**ARHGAP30 (Rho GTPase-activating protein 30) in Homo sapiens**

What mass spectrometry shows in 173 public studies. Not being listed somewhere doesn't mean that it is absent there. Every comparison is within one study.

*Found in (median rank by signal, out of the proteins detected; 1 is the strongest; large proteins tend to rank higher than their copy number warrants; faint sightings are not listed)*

  NCI-H929 cells — #170 of 8500 (1 study)
  JJN-3 cells — #390 of 8400 (1 study)
  OPM-2 cells — #840 of 8100 (1 study)
  CD4+CCR6+ T cells — #710 of 5000 (1 study)
  peripheral blood mononuclear cells — #780 of 5900 (5 studies, 490 to 2000)
  B cells — #770 of 4400 (2 studies, 630 to 910)
  RC-K8 cells — #1300 of 7800 (1 study)
  memory T cells — #1200 of 5500 (1 study)
  intermediate monocytes — #1000 of 4100 (1 study)
  monocytes — #910 of 3000 (3 studies, 870 to 1700)
  CD4+ T cells — #1500 of 7700 (3 studies, 1400 to 2600)
  naive T cells — #1300 of 5400 (1 study)
  KBM-7 cells — #1600 of 7500 (1 study)
  iPSC-derived microglia — #1600 of 6700 (2 studies, 1300 to 1900)
  Mono-Mac-6 cells — #1500 of 6000 (1 study)
  CD3+ T cells — #1100 of 3100 (1 study)
  regulatory T cells — #1100 of 3100 (1 study)
  blood neutrophils — #1200 of 3500 (10 studies, middle half 1000 to 1400)
  conventional CD4+ T cells — #1200 of 3000 (1 study)
  CD8+ CAR-T cells — #1700 of 6400 (1 study)
  T2 cells — #1500 of 4700 (1 study)
  neutrophils — #1200 of 3100 (4 studies, 960 to 1400)
  CD8+ T cells — #1100 of 2400 (2 studies, 790 to 1400)
  skeletal muscle — #1700 of 5100 (1 study)
  macrophages — #1400 of 3600 (2 studies, 1200 to 1700)
  OCI-AML2 cells — #1700 of 5200 (2 studies, 1600 to 1800)
  LP-1 cells — #2200 of 8100 (1 study)
  MM6 cells — #1900 of 5900 (1 study)
  skin-derived mast cells — #1600 of 4100 (1 study)
  naive B cells — #1500 of 3300 (2 studies, 970 to 2000)
  SW1990 cells — #2100 of 7000 (1 study)
  activated CD4+ T cells — #1500 of 3400 (1 study)
  THP-1 macrophages (Homo sapiens with Vaccinia virus) — #2200 of 7200 (1 study)
  T cells — #1600 of 3900 (6 studies, 760 to 2200)
  bronchoalveolar lavage fluid — #1800 of 4600 (1 study)
  induced regulatory T cells — #1600 of 3500 (1 study)
  KG-1a cells — #2000 of 6000 (1 study)
  lymph node perfusate — #1000 of 1500 (1 study)
  AML blasts — #2000 of 5800 (2 studies, 1500 to 2500)
  MM.1S cells — #2000 of 5600 (8 studies, middle half 2000 to 2400)
  OCI-Ly1 cells — #2400 of 7900 (1 study)
  lymphoblastoid cells — #1600 of 3600 (2 studies, 1400 to 1800)
  KG-1 cells — #2100 of 6000 (1 study)
  CD4+ CAR-T cells — #1900 of 5100 (1 study)
  vertebra bone marrow — #2000 of 5400 (1 study)
  pleura — #2100 of 5500 (1 study)
  heart left ventricle — #1400 of 2500 (1 study)
  monocyte-derived macrophages — #2200 of 5700 (6 studies, 1800 to 4000)
  OCI-AML3 cells — #1900 of 4300 (3 studies, 1900 to 2700)
  tonsil — #2100 of 5000 (1 study)
  THP-1 macrophages — #2000 of 4900 (7 studies, 1100 to 3000)
  umbilical cord blood — #1400 of 2200 (1 study)
  mature monocyte-derived dendritic cells (Homo sapiens with human herpesvirus 2) — #1800 of 3800 (1 study)
  chronic lymphocytic leukemia cells — #1800 of 3800 (3 studies, 1700 to 2000)
  OCI-AML5 cells — #2300 of 5900 (1 study)
  NALM-6 cells — #2800 of 8100 (1 study)
  monocyte-derived mature dendritic cells (Homo sapiens with Human alphaherpesvirus 2) — #1900 of 3900 (1 study)
  SIG-M5 cells — #2400 of 5800 (1 study)
  CD34+ hematopoietic stem/progenitor cells — #2600 of 7000 (1 study)
  bone marrow plasma cells — #2100 of 4400 (2 studies, 1900 to 2200)
  SD-1 cells — #2400 of 5700 (1 study)
  monocyte-derived dendritic cells — #1500 of 2100 (1 study)
  thymus — #1800 of 3100 (1 study)
  monocyte-derived mature dendritic cells — #2000 of 3900 (1 study)
  colon — #2300 of 4800 (1 study)
  iPSC-derived macrophages — #2200 of 4500 (4 studies, 1700 to 4400)
  KMS-34 cells — #2200 of 4700 (1 study)
  PL-21 cells — #2500 of 5700 (1 study)
  AMO-1 cells — #2100 of 3900 (2 studies, 1300 to 2900)
  U1 cells (Homo sapiens with Human immunodeficiency virus 1) — #2700 of 6400 (1 study)
  Burkitt lymphoma tumor — #2300 of 4900 (1 study)
  U937 cells — #2500 of 5400 (6 studies, 2200 to 3300)
  monocyte-derived mature dendritic cells (Homo sapiens with Human alphaherpesvirus 1) — #2100 of 3900 (1 study)
  microglia — #2900 of 7200 (1 study)
  Kasumi-1 cells — #1900 of 3000 (1 study)
  skin mast cells — #1800 of 2900 (1 study)
  MOLT-4 cells — #2600 of 5600 (2 studies, 1700 to 3400)
  low-density neutrophils — #1900 of 3200 (1 study)
  MV4-11 cells — #2800 of 6300 (6 studies, 2400 to 4400)
  mature monocyte-derived dendritic cells (Homo sapiens with human herpesvirus 1) — #2100 of 3800 (1 study)
  adipose tissue mast cells — #1900 of 3000 (1 study)
  JeKo-1 cells — #2600 of 5500 (1 study)
  mobilized peripheral blood CD34+ cells — #3300 of 8300 (1 study)
  lung — #3600 of 9800 (2 studies, 3600 to 3700)
  mature monocyte-derived dendritic cells — #2300 of 3800 (1 study)
  MOLM-13 cells — #3300 of 7600 (2 studies, 2800 to 3800)
  ML-2 cells — #2900 of 5800 (1 study)
  leukemic stem/progenitor cells — #3400 of 7800 (1 study)
  THP-1 cells — #2900 of 5900 (13 studies, middle half 1800 to 3600)
  TEX cells — #3200 of 6800 (1 study)
  AML cells — #2900 of 5800 (4 studies, 1300 to 3600)
  acute myeloid leukemia cells — #2500 of 4300 (1 study)
  SEM cells — #3500 of 8100 (1 study)
  lymphoma cell lines — #3700 of 9100 (1 study)
  Jurkat cells — #3300 of 6800 (9 studies, middle half 3000 to 3500)
  Ramos cells — #3200 of 6600 (3 studies, 2600 to 3800)
  pelvis bone marrow — #3000 of 5500 (1 study)
  RS4;11 cells — #3100 of 5800 (1 study)
  melanoma — #3500 of 7300 (1 study)
  peripheral blood leukemia cells — #3200 of 5600 (3 studies, 2500 to 3300)
  EOL-1 cells — #3400 of 5900 (1 study)
  peripheral blood AML blasts — #3400 of 5500 (1 study)
  T-ALL cells — #4000 of 7500 (1 study)
  breast tumor — #3900 of 6700 (1 study)
  PLB-985 cells — #3800 of 5900 (1 study)
  vertebra — #3900 of 5700 (1 study)
  pancreatic tumor — #4700 of 8200 (2 studies, 4300 to 5200)
  head and neck squamous cell carcinoma tumor — #5100 of 9200 (1 study)
  adrenal gland — #4200 of 6300 (1 study)
  UT-7 cells — #4100 of 5900 (1 study)
  HMy2.C1R cells — #4800 of 7700 (1 study)
  metastatic pancreatic ductal adenocarcinoma tumor — #4700 of 7000 (1 study)
  liver metastasis — #4900 of 7000 (1 study)
  K562 cells — #5400 of 8100 (1 study)
  cultured cancer cells — #5800 of 8300 (1 study)
  colorectal tumor — #7000 of 10000 (1 study)

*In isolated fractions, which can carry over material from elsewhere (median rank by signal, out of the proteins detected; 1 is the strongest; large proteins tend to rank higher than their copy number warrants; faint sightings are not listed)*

  plasma cells, cell surface — #680 of 3500 (1 study)
  Jurkat cells, extracellular vesicles — #1000 of 4100 (2 studies, 720 to 1400)

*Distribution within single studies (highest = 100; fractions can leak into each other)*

  haematopoietic and lymphoid cancer cell lines 100, biliary tract cancer cell lines 7, pleura cancer cell lines 6, upper aerodigestive tract cancer cell lines 5, down to thyroid cancer cells 2
  Kupffer cells 100
  Mono-Mac-6 cells 100, OCI-AML2 cells 91, MM6 cells 74, OCI-AML3 cells 72, down to HEL92.1.7 cells 2
  TALL-104 cells 100, CCRF-HSB-2 cells 64, COG-LL-356h cells 56, CCRF-CEM cells 52, down to MHH-CALL-2 cells 18
  SW1990 cells 100, Panc 10.05 cells 5

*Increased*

  TWS119 (7 µmol/L) vs DMSO — chronically stimulated human primary CD8+ T cells expanded in culture — 2-fold (n=3)
  sodium butyrate plus IL-5 (5 days) vs undifferentiated — human HL-60 clone 15 cells — 1.6-fold (n=4)
  lymphocyte-rich hepatocellular carcinoma vs adjacent normal tissue — formalin-fixed paraffin-embedded liver tissue from patients with hepatocellular carcinoma — 2.6-fold (n=13)

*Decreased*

  EBV infection (2 days) vs uninfected — primary B cells isolated from human peripheral blood and cultured — 1.3-fold (n=3)
  EBV infection (4 days) vs uninfected — primary B cells isolated from human peripheral blood and cultured — 1.5-fold (n=3)
  EBV infection (7 days) vs uninfected — primary B cells isolated from human peripheral blood and cultured — 1.4-fold (n=3)
  EBV infection (14 days) vs uninfected — primary B cells isolated from human peripheral blood and cultured — 1.4-fold (n=3)
  EBV infection (28 days) vs uninfected — primary B cells isolated from human peripheral blood and cultured — 1.6-fold (n=3)
  48 h after BCR stimulation vs before stimulation — primary chronic lymphocytic leukemia B cells from peripheral blood of patients, cultured ex vivo — 1.6-fold (n=6)
  NCGC-6782 (1 µM, 24 h) vs DMSO — human HT-1080 cells — 2.5-fold (n=4)
  M1 macrophages vs monocytes — monocyte-derived myeloid cells from healthy human blood donors vs monocytes from healthy human blood donors — 1.7-fold (n=3)
  500 nM brequinar (7 days) vs DMSO — human PaTu-8902 pancreatic cancer cells — 1.3-fold (n=3)
  5 uM brequinar (7 days) vs DMSO — human PaTu-8902 pancreatic cancer cells — 1.9-fold (n=3)
  chronic vs acute stimulation at day 6 — in vitro stimulated primary human T cells — 2.1-fold (n=3)
  chronic vs acute stimulation at day 8 — in vitro stimulated primary human T cells — 2.6-fold (n=3)

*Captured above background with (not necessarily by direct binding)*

  IRE1α-TurboID vs V5-TurboID control, both with DMSO — streptavidin pull-downs of biotinylated proteins from human HMC-1.2 mast cell leukemia cells expressing IRE1α-TurboID vs streptavidin pull-downs of biotinylated proteins from human HMC-1.2 mast cell leukemia cells expressing V5-TurboID — 3.7-fold (n=3)
  IRE1α-TurboID vs V5-TurboID control, both with tunicamycin — streptavidin pull-downs of biotinylated proteins from human HMC-1.2 mast cell leukemia cells expressing IRE1α-TurboID vs streptavidin pull-downs of biotinylated proteins from human HMC-1.2 mast cell leukemia cells expressing V5-TurboID — 2.6-fold (n=3)
  Kv1.3-TurboID fusion pull-down vs non-TurboID control pull-down — streptavidin pull-downs of biotinylated proteins from human Jurkat T cells — quantified only in Kv1.3-TurboID (n=3)
  CXXC1 pull-down vs IgG control — anti-IgG, anti-CXXC1 and anti-SETD1 immunoprecipitations from human multiple myeloma cells — quantified only in CXXC1 IP (n=4)

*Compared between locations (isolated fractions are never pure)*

  nucleus vs cytosol, resting cells — Homo sapiens CD4+ T cells — 2.7-fold lower (n=3)
  30,000 g pellet vs 10,000 g pellet — extracellular vesicles from conditioned medium of human Jurkat cells — 1.6-fold higher (n=3)
  100,000 g pellet vs 10,000 g pellet — extracellular vesicles from conditioned medium of human Jurkat cells — 2.1-fold higher (n=3)

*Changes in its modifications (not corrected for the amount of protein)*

  S1048 phosphorylation (Q7Z6I6): SCF (8 min) vs untreated — human skin-derived mast cells cultured from skin — quantified only in SCF 8 min (n=3)
  S1048 phosphorylation (Q7Z6I6): SCF (30 min) vs untreated — human skin-derived mast cells cultured from skin — quantified only in SCF 30 min (n=3)
  S1048 phosphorylation (Q7Z6I6): SCF (8 min) vs untreated — human skin-derived mast cells cultured from foreskin tissue — quantified only in SCF 8 min (n=3)
  S1048 phosphorylation (Q7Z6I6): SCF (30 min) vs untreated — human skin-derived mast cells cultured from foreskin tissue — quantified only in SCF 30 min (n=3)
  S1086 phosphorylation (Q7Z6I6): SCF (8 min) vs untreated — human skin-derived mast cells cultured from skin — 2.4-fold higher (n=3)
  S1086 phosphorylation (Q7Z6I6): SCF (30 min) vs untreated — human skin-derived mast cells cultured from skin — quantified only in SCF 30 min (n=3)
  S1086 phosphorylation (Q7Z6I6): SCF (8 min) vs untreated — human skin-derived mast cells cultured from foreskin tissue — quantified only in SCF 8 min (n=3)
  S1086 phosphorylation (Q7Z6I6): SCF (30 min) vs untreated — human skin-derived mast cells cultured from foreskin tissue — quantified only in SCF 30 min (n=3)
  S240 phosphorylation (Q7Z6I6): SCF (8 min) vs untreated — human skin-derived mast cells cultured from skin — 1.6-fold higher (n=3)
  S240 phosphorylation (Q7Z6I6): SCF (30 min) vs untreated — human skin-derived mast cells cultured from skin — 2.4-fold higher (n=3)
  S240 phosphorylation (Q7Z6I6): SCF (8 min) vs untreated — human skin-derived mast cells cultured from foreskin tissue — 1.6-fold higher (n=3)
  S240 phosphorylation (Q7Z6I6): SCF (30 min) vs untreated — human skin-derived mast cells cultured from foreskin tissue — 2.4-fold higher (n=3)
  S384 phosphorylation (Q7Z6I6): SCF (8 min) vs untreated — human skin-derived mast cells cultured from skin — 2.3-fold lower (n=3)
  S384 phosphorylation (Q7Z6I6): SCF (30 min) vs untreated — human skin-derived mast cells cultured from skin — 3.1-fold lower (n=3)
  S384 phosphorylation (Q7Z6I6): SCF (8 min) vs untreated — human skin-derived mast cells cultured from foreskin tissue — 2.3-fold lower (n=3)
  S384 phosphorylation (Q7Z6I6): SCF (30 min) vs untreated — human skin-derived mast cells cultured from foreskin tissue — 3.1-fold lower (n=3)
  S678 phosphorylation (Q7Z6I6): activation for 6 h vs unstimulated — human Jurkat T cells — 2.3-fold higher (n=3)
  S689 phosphorylation (Q7Z6I6): 30 min anti-IgM stimulation vs unstimulated, both with DMSO solvent — human BL-2 Burkitt lymphoma cells — 2.8-fold higher (n=2)
  S709 phosphorylation (Q7Z6I6): 30 min anti-IgM stimulation vs unstimulated, both with DMSO solvent — human BL-2 Burkitt lymphoma cells — 7-fold higher (n=2)
  S728 phosphorylation (Q7Z6I6): 30 min anti-IgM stimulation vs unstimulated, both with DMSO solvent — human BL-2 Burkitt lymphoma cells — 2.5-fold higher (n=2)
  S996 phosphorylation (Q7Z6I6): SCF (8 min) vs untreated — human skin-derived mast cells cultured from skin — 2-fold higher (n=3)
  S996 phosphorylation (Q7Z6I6): SCF (8 min) vs untreated — human skin-derived mast cells cultured from foreskin tissue — 2-fold higher (n=3)
  T1020 phosphorylation (Q7Z6I6): 30 min anti-IgM stimulation vs unstimulated, both with DMSO solvent — human BL-2 Burkitt lymphoma cells — 1.7-fold higher (n=2)
  Y1027 phosphorylation (Q7Z6I6): 30 min anti-IgM stimulation vs unstimulated, both with DMSO solvent — human BL-2 Burkitt lymphoma cells — 1.7-fold higher (n=2)
  Y742 phosphorylation (Q7Z6I6): 30 min anti-IgM stimulation vs unstimulated, both with DMSO solvent — human BL-2 Burkitt lymphoma cells — 3-fold higher (n=2)